## Proteome changes when primary bovine myoblasts are differentiated in low-serum medium (rows 1–217 of 1743)

Primary myoblast lines from several cattle skeletal muscles were either kept in a high-serum growth medium with bFGF or moved to a conventional differentiation medium. This medium has 2% horse serum and no bFGF, and it drives myoblasts to stop dividing and fuse into multinucleated myotubes. Both cultures also contain non-muscle cells such as fibroblasts. The growth medium contains fetal bovine serum, and because the serum comes from the same species as the cells, serum proteins left in the cultures cannot be told apart from cell proteins by sequence.

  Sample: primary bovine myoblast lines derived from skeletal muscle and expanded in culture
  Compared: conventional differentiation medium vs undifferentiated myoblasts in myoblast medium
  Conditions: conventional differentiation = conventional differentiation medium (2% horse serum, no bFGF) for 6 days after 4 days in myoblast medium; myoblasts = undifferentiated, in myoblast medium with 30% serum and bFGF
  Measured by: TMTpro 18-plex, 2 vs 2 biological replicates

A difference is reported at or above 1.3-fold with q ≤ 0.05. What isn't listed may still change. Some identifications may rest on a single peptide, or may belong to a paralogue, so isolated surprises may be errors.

Of 4809 proteins compared, 909 were higher and 834 lower in “conventional differentiation” than in “myoblasts”.

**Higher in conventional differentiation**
  PTGES – Prostaglandin E synthase [Q95L14] [14-fold, 2/2 agree, q=0.004]
  MYH3 – MYH3 protein [A6QPA6] [11-fold, 2/2 agree, q=0.0009]
  PPL – Periplakin [F1N2K8] [9-fold, 2/2 agree, q=0.0009]
  TPM2 – Tropomyosin beta chain [Q5KR48] [8.9-fold, 2/2 agree, q=0.002]
  CD82 – Tetraspanin [A0A3Q1NA52] [8-fold, 2/2 agree, q=0.0004]
  GSTM1 – Glutathione S-transferase Mu 1 [Q9N0V4] [7.8-fold, 2/2 agree, q=0.001]
  A0A3Q1LV73 – AHNAK nucleoprotein 2 [7.1-fold, 2/2 agree, q=0.002]
  TNNT2 – Troponin T, cardiac muscle [P13789] [6.9-fold, 2/2 agree, q=0.003]
  LRRN1 – Leucine-rich repeat neuronal protein 1 [A0N0X6] [6.8-fold, 2/2 agree, q=0.001]
  MYL6B – Myosin light chain 6B [Q148H2] [6.7-fold, 2/2 agree, q=0.0009]
  GSTM3 – Glutathione S-transferase [Q2KIV8] [6.7-fold, 2/2 agree, q=0.004]
  TSPAN3 – Tetraspanin-3 [Q3SZR9] [6.2-fold, 2/2 agree, q=0.0005]
  GPNMB – Glycoprotein nmb [A0A3Q1LN69] [6.1-fold, 2/2 agree, q=0.001]
  CPT2 – Carnitine O-palmitoyltransferase 2, mitochondrial [Q2KJB7] [6.1-fold, 2/2 agree, q=0.0005]
  A0A3Q1MB09 – Aminopeptidase [5.7-fold, 2/2 agree, q=0.001]
  TNNI1 – Troponin I1, slow skeletal type [G3MYN5] [5.5-fold, 2/2 agree, q=0.003]
  TM7SF2 – Delta(14)-sterol reductase TM7SF2 [Q8WMV1] [5.3-fold, 2/2 agree, q=0.002]
  NT5E – 5'-nucleotidase [A0A3Q1MCG3] [5.3-fold, 2/2 agree, q=0.001]
  A0A3Q1MQU9 – Uncharacterized protein [5.2-fold, 2/2 agree, q=0.001]
  AKAP12 – A-kinase anchoring protein 12 [A0A3Q1MSB2] [5.2-fold, 2/2 agree, q=0.001]
  A0A3Q1LJ98 – Uncharacterized protein [5.1-fold, 2/2 agree, q=0.001]
  MYLPF – Myosin regulatory light chain 2, skeletal muscle isoform [Q0P571] [5-fold, 2/2 agree, q=0.001]
  LAMP1 – Lysosome-associated membrane glycoprotein 1 [Q05204] [4.9-fold, 2/2 agree, q=0.001]
  DES – Desmin [O62654] [4.7-fold, 2/2 agree, q=0.001]
  CAVIN4 – Caveolae-associated protein 4 [A5PJI6] [4.5-fold, 2/2 agree, q=0.002]
  MYOM2 – Myomesin 2 [E1BF23] [4.5-fold, 2/2 agree, q=0.001]
  PDE2A – Phosphodiesterase [A0A3Q1MZ56] [4.5-fold, 2/2 agree, q=0.002]
  CASQ2 – Calsequestrin [Q3MHM1] [4.5-fold, 2/2 agree, q=0.0009]
  A0A3Q1LT67 – NPC intracellular cholesterol transporter 1 [4.4-fold, 2/2 agree, q=0.0009]
  ABLIM1 – Actin binding LIM protein 1 [A0A3Q1LG07] [4.4-fold, 2/2 agree, q=0.001]
  KLHL40 – KBTBD5 protein [A6H7I0] [4.2-fold, 2/2 agree, q=0.001]
  SCARB2 – Scavenger receptor class B member 2 [A0A3S5ZPN6] [4.2-fold, 2/2 agree, q=0.002]
  ENTPD1 – Ectonucleoside triphosphate diphosphohydrolase 1 [O18956] [4.2-fold, 2/2 agree, q=0.0009]
  A0A3Q1M6F2 – Uncharacterized protein [4.2-fold, 2/2 agree, q=0.002]
  A0A3Q1LX74 – CTCK domain-containing protein [4.1-fold, 2/2 agree, q=0.001]
  TSPAN6 – Tetraspanin-6 [Q32KU6] [4.1-fold, 2/2 agree, q=0.001]
  PLIN4 – Perilipin 4 [A0A3Q1MBG9] [4.1-fold, 2/2 agree, q=0.001]
  F1MQ21 – Nestin [4.1-fold, 2/2 agree, q=0.0009]
  KLHL41 – KBTBD10 protein [A4FV78] [4-fold, 2/2 agree, q=0.0009]
  SFRP4 – Secreted frizzled-related protein 4 [Q17QP5] [4-fold, 2/2 agree, q=0.003]
  ACTN2 – Alpha-actinin-2 [Q3ZC55] [4-fold, 2/2 agree, q=0.002]
  FAM210B – Chromosome 20 open reading frame 108 ortholog [A1A4K7] [3.9-fold, 2/2 agree, q=0.0009]
  NEXN – Nexilin F-actin binding protein [E1BDF0] [3.9-fold, 2/2 agree, q=0.002]
  KLRG2 – Killer cell lectin like receptor G2 [F1MYJ2] [3.8-fold, 2/2 agree, q=0.0009]
  HSPB6 – Heat shock protein beta-6 [Q148F8] [3.8-fold, 2/2 agree, q=0.001]
  TRIM55 – Tripartite motif containing 55 [E1BCL8] [3.8-fold, 2/2 agree, q=0.01]
  RNF13 – E3 ubiquitin-protein ligase RNF13 [Q0VD51] [3.7-fold, 2/2 agree, q=0.001]
  TRIM72 – Tripartite motif containing 72 [E1BE77] [3.7-fold, 2/2 agree, q=0.0009]
  XIRP1 – Cardiomyopathy associated protein 1 [E1AXU0] [3.7-fold, 2/2 agree, q=0.002]
  SELENBP1 – Methanethiol oxidase [Q2KJ32] [3.7-fold, 2/2 agree, q=0.002]
  SYPL2 – Synaptophysin-like 2 [Q0VBZ3] [3.7-fold, 2/2 agree, q=0.001]
  ALDH6A1 – Methylmalonate-semialdehyde dehydrogenase [acylating], mitochondrial [A0A3Q1LN22] [3.7-fold, 2/2 agree, q=0.0009]
  F1MYC9 – Spectrin beta chain [3.6-fold, 2/2 agree, q=0.001]
  ALDH1L2 – 10-formyltetrahydrofolate dehydrogenase [E1BDG9] [3.6-fold, 2/2 agree, q=0.001]
  SLC29A1 – Solute carrier family 29 member 1 [A0A3Q1MJQ0] [3.6-fold, 2/2 agree, q=0.001]
  LMOD3 – LMOD3 protein [A6QP99] [3.6-fold, 2/2 agree, q=0.001]
  DCLK1 – non-specific serine/threonine protein kinase [A0A3S5ZPE7] [3.6-fold, 2/2 agree, q=0.0009]
  WARS1 – Tryptophan--tRNA ligase, cytoplasmic [P17248] [3.6-fold, 2/2 agree, q=0.001]
  RENBP – N-acylglucosamine 2-epimerase [Q2KIS1] [3.5-fold, 2/2 agree, q=0.004]
  ECHDC1 – Ethylmalonyl-CoA decarboxylase [Q2HJD5] [3.5-fold, 2/2 agree, q=0.001]
  F1MR86 – Four and a half LIM domains 1 [3.5-fold, 2/2 agree, q=0.002]
  A0A3Q1NI96 – Ig-like domain-containing protein [3.5-fold, 2/2 agree, q=0.002]
  FLNC – Filamin C [A0A3Q1LV98] [3.5-fold, 2/2 agree, q=0.001]
  MYL1 – Myosin light chain 1/3, skeletal muscle isoform [A0JNJ5] [3.5-fold, 2/2 agree, q=0.002]
  SPTAN1 – Spectrin alpha, non-erythrocytic 1 [A0A3Q1NKL1] [3.4-fold, 2/2 agree, q=0.001]
  SRL – Sarcalumenin [F1MJW7] [3.4-fold, 2/2 agree, q=0.002]
  LDB3 – LIM domain binding 3 [A0A3Q1M1H0] [3.4-fold, 2/2 agree, q=0.001]
  ACTA2 – Actin, aortic smooth muscle [P62739] [3.4-fold, 2/2 agree, q=0.01]
  COBL – Cordon-bleu WH2 repeat protein [A0A3Q1M4R7] [3.4-fold, 2/2 agree, q=0.002]
  NEB – Nebulin [A0A3Q1MC60] [3.4-fold, 2/2 agree, q=0.002]
  SOD1 – Superoxide dismutase [Cu-Zn] [P00442] [3.3-fold, 2/2 agree, q=0.002]
  MAN2B1 – Lysosomal alpha-mannosidase [Q29451] [3.3-fold, 2/2 agree, q=0.001]
  NAGA – Alpha-N-acetylgalactosaminidase [Q58DH9] [3.3-fold, 2/2 agree, q=0.001]
  CHRNA1 – Acetylcholine receptor subunit alpha [P02709] [3.3-fold, 2/2 agree, q=0.002]
  HMGN4 – High mobility group nucleosome-binding domain-containing protein 4 [Q2YDK4] [3.3-fold, 2/2 agree, q=0.001]
  MYH4 – Myosin heavy chain 4 [E1BP87] [3.3-fold, 2/2 agree, q=0.002]
  GALNS – Galactosamine (N-acetyl)-6-sulfatase [F1MU84] [3.3-fold, 2/2 agree, q=0.001]
  NCAM1 – Neural cell adhesion molecule 1 [A0A3Q1N1J8] [3.2-fold, 2/2 agree, q=0.002]
  OXCT1 – Succinyl-CoA:3-ketoacid-coenzyme A transferase [Q24JZ7] [3.2-fold, 2/2 agree, q=0.001]
  ALDH2 – Aldehyde dehydrogenase, mitochondrial [P20000] [3.2-fold, 2/2 agree, q=0.001]
  FAP – Prolyl endopeptidase FAP [A5D7B7] [3.2-fold, 2/2 agree, q=0.001]
  DDAH2 – Putative hydrolase DDAH2 [Q3SX44] [3.2-fold, 2/2 agree, q=0.001]
  SNX9 – Sorting nexin [A0A3Q1LUG5] [3.2-fold, 2/2 agree, q=0.002]
  SOD2 – Superoxide dismutase [Mn], mitochondrial [P41976] [3.2-fold, 2/2 agree, q=0.006]
  LAMP2 – Lysosomal associated membrane protein 2 [G3MXJ5] [3.1-fold, 2/2 agree, q=0.002]
  GUSB – Beta-glucuronidase [A0A3Q1LMC1] [3.1-fold, 2/2 agree, q=0.001]
  TMOD1 – Tropomodulin-1 [A0JNC0] [3.1-fold, 2/2 agree, q=0.001]
  A0A3Q1LLL4 – Myotilin [3.1-fold, 2/2 agree, q=0.02]
  JAM3 – JAM3 protein [A7YW22] [3.1-fold, 2/2 agree, q=0.004]
  A0A3Q1LR45 – Pterin-4 alpha-carbinolamine dehydratase 2 [3.1-fold, 2/2 agree, q=0.001]
  GNA14 – Guanine nucleotide-binding protein subunit alpha-14 [P38408] [3.1-fold, 2/2 agree, q=0.002]
  DPP7 – DPP7 protein [A6QNX2] [3.1-fold, 2/2 agree, q=0.001]
  SH3BGRL3 – SH3 domain-binding glutamic acid-rich-like protein 3 [Q3ZCL8] [3.1-fold, 2/2 agree, q=0.01]
  BCAM – Basal cell adhesion molecule [Q9MZ08] [3.1-fold, 2/2 agree, q=0.002]
  SYNPO2 – SYNPO2 protein [A4IFK4] [3.1-fold, 2/2 agree, q=0.007]
  DHTKD1 – Dehydrogenase E1 and transketolase domain containing 1 [A0A3Q1M6S6] [3.1-fold, 2/2 agree, q=0.001]
  Tnnt3 – Troponin T, fast skeletal muscle [Q8MKI3] [3.1-fold, 2/2 agree, q=0.003]
  GATD3 – Glutamine amidotransferase class 1 domain containing 3 [A0A3Q1MDT8] [3-fold, 2/2 agree, q=0.002]
  FMO5 – Dimethylaniline monooxygenase [A6QLN7] [3-fold, 2/2 agree, q=0.001]
  FLOT2 – Flotillin-2 [A6QLR4] [3-fold, 2/2 agree, q=0.001]
  P2RX4 – P2X purinoceptor 4 [Q5E9U1] [3-fold, 2/2 agree, q=0.001]
  CDH13 – Cadherin-13 [Q3B7N0] [3-fold, 2/2 agree, q=0.001]
  STOM – STOM protein [A8E4P3] [3-fold, 2/2 agree, q=0.001]
  ANKRD1 – Ankyrin repeat domain-containing protein 1 [Q3ZBX7] [3-fold, 2/2 agree, q=0.008]
  TSPO – Translocator protein [P30535] [3-fold, 2/2 agree, q=0.002]
  ACTN3 – Alpha-actinin-3 [Q0III9] [3-fold, 2/2 agree, q=0.003]
  CD63 – CD63 antigen [Q9XSK2] [2.9-fold, 2/2 agree, q=0.002]
  COL14A1 – Collagen type XIV alpha 1 chain [E1BA17] [2.9-fold, 2/2 agree, q=0.001]
  MFGE8 – Lactadherin [Q95114] [2.9-fold, 2/2 agree, q=0.002]

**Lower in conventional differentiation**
  A0A3Q1M9P2 – Interleukin 1 receptor like 1 [18-fold, 2/2 agree, q=0.0004]
  PLAUR – Urokinase plasminogen activator surface receptor [Q05588] [11-fold, 2/2 agree, q=0.0004]
  SLC30A6 – Zinc transporter 6 [Q0VC54] [5.3-fold, 2/2 agree, q=0.01]
  JUNB – Transcription factor JunB [Q0VBZ5] [4.7-fold, 2/2 agree, q=0.0009]
  ANLN – Anillin actin binding protein [F1MBT6] [4.3-fold, 2/2 agree, q=0.0009]
  DNAJC9 – DnaJ heat shock protein family (Hsp40) member C9 [A0A3Q1NAY5] [4-fold, 2/2 agree, q=0.0009]
  CTSZ – Cathepsin Z [P05689] [3.9-fold, 2/2 agree, q=0.004]
  LTV1 – Protein LTV1 homolog [Q0VC06] [3.7-fold, 2/2 agree, q=0.0009]
  BCAR3 – Breast cancer anti-estrogen resistance protein 3 homolog [Q58DL5] [3.6-fold, 2/2 agree, q=0.002]
  SMC4 – Structural maintenance of chromosomes protein [E1BMZ9] [3.6-fold, 2/2 agree, q=0.0009]
  CDK1 – Cyclin-dependent kinase 1 [P48734] [3.6-fold, 2/2 agree, q=0.001]
  MCM3 – DNA replication licensing factor MCM3 [A4FUD9] [3.5-fold, 2/2 agree, q=0.001]
  AKAP8 – A-kinase anchoring protein 8 [A0A3Q1M9C8] [3.5-fold, 2/2 agree, q=0.001]
  UBAP2 – Ubiquitin associated protein 2 [A0A3Q1M0X9] [3.5-fold, 2/2 agree, q=0.002]
  VRK1 – Serine/threonine-protein kinase VRK1 [Q32PI1] [3.4-fold, 2/2 agree, q=0.001]
  TPX2 – Targeting protein for Xklp2 [A6H6Z7] [3.4-fold, 2/2 agree, q=0.001]
  PTMA – Prothymosin alpha [P01252] [3.4-fold, 2/2 agree, q=0.002]
  GLDC – Glycine cleavage system P protein [E1BJQ1] [3.3-fold, 2/2 agree, q=0.002]
  ZWILCH – Protein zwilch homolog [A6QM04] [3.3-fold, 2/2 agree, q=0.001]
  PCNA – Proliferating cell nuclear antigen [Q3ZBW4] [3.3-fold, 2/2 agree, q=0.001]
  SMC2 – Structural maintenance of chromosomes protein [F1MY41] [3.3-fold, 2/2 agree, q=0.001]
  HSP90AB1 – Heat shock protein HSP 90-beta [Q76LV1] [3.3-fold, 2/2 agree, q=0.002]
  PLAU – Urokinase-type plasminogen activator [Q05589] [3.2-fold, 2/2 agree, q=0.003]
  RTF2 – Replication termination factor 2 [Q0VCR1] [3.2-fold, 2/2 agree, q=0.001]
  PBK – PBK protein [A6QQX0] [3.2-fold, 2/2 agree, q=0.001]
  UHRF1 – E3 ubiquitin-protein ligase UHRF1 [A7E320] [3.1-fold, 2/2 agree, q=0.001]
  FKBP4 – Peptidyl-prolyl cis-trans isomerase FKBP4 [Q9TRY0] [3-fold, 2/2 agree, q=0.001]
  NACA – Nascent polypeptide-associated complex subunit alpha [Q5E9A1] [3-fold, 2/2 agree, q=0.002]
  PNO1 – RNA-binding protein PNO1 [Q7YRD0] [3-fold, 2/2 agree, q=0.001]
  MAEA – E3 ubiquitin-protein transferase MAEA [Q3MHJ2] [3-fold, 2/2 agree, q=0.008]
  MCM5 – DNA replication licensing factor MCM5 [Q0V8B7] [2.9-fold, 2/2 agree, q=0.001]
  CKAP2 – Cytoskeleton-associated protein 2 [A5D7U0] [2.9-fold, 2/2 agree, q=0.002]
  CCND1 – G1/S-specific cyclin-D1 [Q2KI22] [2.9-fold, 2/2 agree, q=0.001]
  PLIN2 – Perilipin-2 [Q9TUM6] [2.9-fold, 2/2 agree, q=0.001]
  PRIM1 – DNA primase [A0A3Q1MF00] [2.9-fold, 2/2 agree, q=0.001]
  DDX39A – DEAD (Asp-Glu-Ala-Asp) box polypeptide 39 isoform 1 [Q5E970] [2.8-fold, 2/2 agree, q=0.001]
  CEP55 – Centrosomal protein 55 [E1B8M0] [2.8-fold, 2/2 agree, q=0.002]
  NASP – Nuclear autoantigenic sperm protein [Q2T9P4] [2.8-fold, 2/2 agree, q=0.002]
  KPNA2 – Importin subunit alpha [Q3SYV6] [2.8-fold, 2/2 agree, q=0.002]
  SERPINE1 – Plasminogen activator inhibitor 1 [P13909] [2.8-fold, 2/2 agree, q=0.002]
  C3 – Complement C3 [Q2UVX4] [2.8-fold, 2/2 agree, q=0.002]
  NOL6 – Nucleolar protein 6 [A5PJU0] [2.8-fold, 2/2 agree, q=0.002]
  UHRF2 – Ubiquitin like with PHD and ring finger domains 2 [F1MFX7] [2.8-fold, 2/2 agree, q=0.002]
  NEFH – Neurofilament heavy [F1MSQ6] [2.7-fold, 2/2 agree, q=0.002]
  SEMA7A – Semaphorin 7A [A0A3Q1NI92] [2.7-fold, 2/2 agree, q=0.005]
  CEMIP – Cell migration inducing hyaluronidase 1 [E1BKX1] [2.7-fold, 2/2 agree, q=0.002]
  LDLR – Low-density lipoprotein receptor [P01131] [2.7-fold, 2/2 agree, q=0.002]
  MCM7 – DNA replication licensing factor MCM7 [Q3ZBH9] [2.7-fold, 2/2 agree, q=0.002]
  VPS13D – Vacuolar protein sorting 13 homolog D [E1BIF6] [2.6-fold, 2/2 agree, q=0.003]
  ARPP19 – cAMP-regulated phosphoprotein 19 [Q28055] [2.6-fold, 2/2 agree, q=0.02]
  HNRNPAB – Heterogeneous nuclear ribonucleoprotein A/B [Q3ZC44] [2.6-fold, 2/2 agree, q=0.002]
  SLC2A3 – Solute carrier family 2, facilitated glucose transporter member 3 [P58352] [2.6-fold, 2/2 agree, q=0.002]
  DDX21 – Nucleolar RNA helicase 2 [F6QHI8] [2.6-fold, 2/2 agree, q=0.002]
  IVNS1ABP – BTB domain-containing protein [A0A3Q1M681] [2.6-fold, 2/2 agree, q=0.003]
  BTF3 – Transcription factor BTF3 [Q56JY8] [2.6-fold, 2/2 agree, q=0.002]
  ARG2 – Arginase-2, mitochondrial [Q58DL1] [2.6-fold, 2/2 agree, q=0.002]
  ACSL4 – Acyl-CoA synthetase long chain family member 4 [A0A3Q1LZ55] [2.6-fold, 2/2 agree, q=0.002]
  IBTK – Inhibitor of Bruton tyrosine kinase [A0A3Q1MBG0] [2.6-fold, 2/2 agree, q=0.002]
  FEN1 – Flap endonuclease 1 [Q58DH8] [2.6-fold, 2/2 agree, q=0.004]
  NCAPG – Non-SMC condensin I complex subunit G [F1MUI7] [2.6-fold, 2/2 agree, q=0.002]
  LIG1 – DNA ligase [A0A3S5ZPU0] [2.6-fold, 2/2 agree, q=0.002]
  SSB – Lupus La protein homolog [P10881] [2.5-fold, 2/2 agree, q=0.002]
  RFC4 – Replication factor C subunit 4 [A0A3Q1M190] [2.5-fold, 2/2 agree, q=0.002]
  A0A3Q1MM38 – Nefa_Nip30_N domain-containing protein [2.5-fold, 2/2 agree, q=0.002]
  F11 – Coagulation factor XI [Q5NTB3] [2.5-fold, 2/2 agree, q=0.002]
  A0A3Q1MFB7 – Zinc finger protein 706 [2.5-fold, 2/2 agree, q=0.005]
  IPO7 – Importin 7 [E1BGE5] [2.5-fold, 2/2 agree, q=0.002]
  FUBP1 – Far upstream element binding protein 1 [A0A3Q1LM31] [2.5-fold, 2/2 agree, q=0.002]
  DLGAP5 – DLG associated protein 5 [Q08DQ9] [2.5-fold, 2/2 agree, q=0.004]
  PDCD5 – Programmed cell death protein 5 [Q2HJH9] [2.5-fold, 2/2 agree, q=0.002]
  CHAF1A – Chromatin assembly factor 1 subunit A [A6QLA6] [2.5-fold, 2/2 agree, q=0.005]
  MCM6 – DNA helicase [E1BH89] [2.5-fold, 2/2 agree, q=0.002]
  A0A3Q1N045 – Uncharacterized protein [2.5-fold, 2/2 agree, q=0.002]
  AHSA1 – AHA1, activator of heat shock 90kDa protein ATPase homolog 1 (Yeast) [Q3T0G3] [2.5-fold, 2/2 agree, q=0.002]
  MKI67 – Marker of proliferation Ki-67 [E1BPD7] [2.5-fold, 2/2 agree, q=0.003]
  NCAPH – Condensin complex subunit 2 [F1MH70] [2.5-fold, 2/2 agree, q=0.002]
  DNMT1 – DNA (cytosine-5)-methyltransferase 1 [Q24K09] [2.5-fold, 2/2 agree, q=0.002]
  CEP164 – Centrosomal protein 164 [A0A3Q1ML76] [2.5-fold, 2/2 agree, q=0.004]
  TCEA1 – Transcription elongation factor A protein 1 [Q29RL9] [2.4-fold, 2/2 agree, q=0.002]
  PABPC1 – Polyadenylate-binding protein 1 [P61286] [2.4-fold, 2/2 agree, q=0.002]
  LPCAT1 – Lysophosphatidylcholine acyltransferase 1 [F1MTK4] [2.4-fold, 2/2 agree, q=0.002]
  RBMX2 – RRM domain-containing protein [A0A3Q1M3B6] [2.4-fold, 2/2 agree, q=0.006]
  NUDC – Nuclear migration protein nudC [Q17QG2] [2.4-fold, 2/2 agree, q=0.003]
  RACGAP1 – Rac GTPase activating protein 1 [A0A3Q1M023] [2.4-fold, 2/2 agree, q=0.003]
  A0A3Q1MRN2 – AXL receptor tyrosine kinase [2.4-fold, 2/2 agree, q=0.004]
  CRYBG1 – Crystallin beta-gamma domain containing 1 [A0A3Q1LX44] [2.4-fold, 2/2 agree, q=0.002]
  RBPJ – Recombining binding protein suppressor of hairless [Q3SZ41] [2.4-fold, 2/2 agree, q=0.003]
  C4A – Complement component 4A [E1BH06] [2.4-fold, 2/2 agree, q=0.002]
  SMARCC1 – SWI/SNF related, matrix associated, actin dependent regulator of chromatin subfamily c member 1 [F1MYU1] [2.4-fold, 2/2 agree, q=0.002]
  EXOSC1 – Exosome component 1 [A0A3Q1MBR9] [2.4-fold, 2/2 agree, q=0.002]
  GEMIN5 – Gem nuclear organelle associated protein 5 [E1BJG3] [2.4-fold, 2/2 agree, q=0.002]
  RCC2 – RCC2 protein [A6QL85] [2.4-fold, 2/2 agree, q=0.002]
  CHAF1B – Chromatin assembly factor 1 subunit B [A5D9H4] [2.4-fold, 2/2 agree, q=0.002]
  HMMR – Hyaluronan mediated motility receptor [A0A3Q1MJE8] [2.4-fold, 2/2 agree, q=0.002]
  RRM2 – Ribonucleotide reductase regulatory subunit M2 [E1BI58] [2.4-fold, 2/2 agree, q=0.003]
  BZW1 – Basic leucine zipper and W2 domains 1 [F1MZK4] [2.4-fold, 2/2 agree, q=0.002]
  ITGA5 – Integrin alpha-5 [Q27977] [2.4-fold, 2/2 agree, q=0.002]
  A0A3Q1LR74 – Citron Rho-interacting kinase [2.4-fold, 2/2 agree, q=0.003]
  CLUH – Clustered mitochondria protein homolog [E1BIA7] [2.4-fold, 2/2 agree, q=0.003]
  RRP15 – RRP15-like protein [Q3T062] [2.4-fold, 2/2 agree, q=0.003]
  EHD4 – EH domain containing 4 [E1BJV0] [2.3-fold, 2/2 agree, q=0.002]
  LOC538674 – Cadherin domain-containing protein [A0A3Q1LML0] [2.3-fold, 2/2 agree, q=0.002]
  ANKRD28 – Ankyrin repeat domain 28 [E1BN43] [2.3-fold, 2/2 agree, q=0.008]
  HIRIP3 – HIRA interacting protein 3 [E1BAW7] [2.3-fold, 2/2 agree, q=0.003]
  CCN1 – Cellular communication network factor 1 [A0A3Q1LRR3] [2.3-fold, 2/2 agree, q=0.003]
  EIF1AX – Eukaryotic translation initiation factor 1A X-linked [Q32LC3] [2.3-fold, 2/2 agree, q=0.003]
  NAP1L1 – Nucleosome assembly protein 1-like 1 [A6H767] [2.3-fold, 2/2 agree, q=0.003]
  MCM4 – DNA helicase [E1BFZ9] [2.3-fold, 2/2 agree, q=0.002]

Sarcomere components rise on differentiation: embryonic myosin MYH3, beta-tropomyosin, cardiac troponin T, slow troponin I, the skeletal regulatory light chain, desmin and myomesin 2. Proteins of DNA replication and mitosis fall, among them PCNA, MCM3, CDK1, TPX2, SMC4 and anillin, as expected when the cells leave the cell cycle. Some decreases in secreted or blood-type proteins may come from the richer serum of the growth medium rather than from the cells.